## IL6ST – Interleukin-6 receptor subunit beta, Macaca mulatta

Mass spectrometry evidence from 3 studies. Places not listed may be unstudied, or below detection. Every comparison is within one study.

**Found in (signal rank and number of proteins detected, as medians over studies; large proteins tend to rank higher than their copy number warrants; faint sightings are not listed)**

  cerebrospinal fluid; rank 280 of 750 (1 study)
  seminal plasma; rank 420 of 1600 (1 study)
  thyroid gland; rank 2000 of 5000 (1 study)
  thymus; rank 3000 of 6800 (1 study)
  ileocecum; rank 3000 of 5300 (1 study)
  adrenal gland; rank 3600 of 7100 (1 study)